**SSHG_01919 (DeoR-family transcriptional regulator), Streptomyces albus [D6B340]**

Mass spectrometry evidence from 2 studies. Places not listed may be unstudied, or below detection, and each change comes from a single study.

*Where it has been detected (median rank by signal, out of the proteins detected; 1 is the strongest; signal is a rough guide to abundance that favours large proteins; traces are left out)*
• cultured cells: no. 1100 of 1800 (2 studies, 940 to 1200)

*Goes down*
• 1 copy of CYP119 vs control strain without CYP119 [Streptomyces albus cultures grown in test tubes for 1 day]: 16× (n=6)
• 3 copies of CYP119 vs control strain without CYP119 [Streptomyces albus cultures grown in test tubes for 1 day]: 6× (n=6)